== DnaJ protein, putative (PF3D7_1136800) in Plasmodium falciparum ==

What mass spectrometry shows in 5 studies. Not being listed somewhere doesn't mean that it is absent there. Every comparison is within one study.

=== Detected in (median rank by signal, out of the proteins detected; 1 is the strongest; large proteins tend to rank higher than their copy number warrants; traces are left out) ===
- cultured cells (Plasmodium falciparum with Homo sapiens) — #1000 of 2500 (1 study)
- gametocytes — #1800 of 4300 (1 study)
- cultured cells — #1700 of 3800 (2 studies, 1300 to 2100)
- asexual blood stage (Plasmodium falciparum with Homo sapiens) — #2500 of 5900 (1 study)

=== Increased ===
- GD1 knockout vs wild type, day 3 — Plasmodium falciparum gametocytes in cultured human red blood cells — 1.9x (n=5)
- GD1 knockout vs wild type, day 5 — Plasmodium falciparum gametocytes in cultured human red blood cells — 1.7x (n=5)

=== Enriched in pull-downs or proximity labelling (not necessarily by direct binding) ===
- rapalog-induced miniTurbo recruitment to PfVAP vs no rapalog — streptavidin pull-downs from Plasmodium falciparum 3D7 blood-stage parasites expressing 2xFKBP-PfVAP and FRB-miniTurbo — 2.8x (n=3)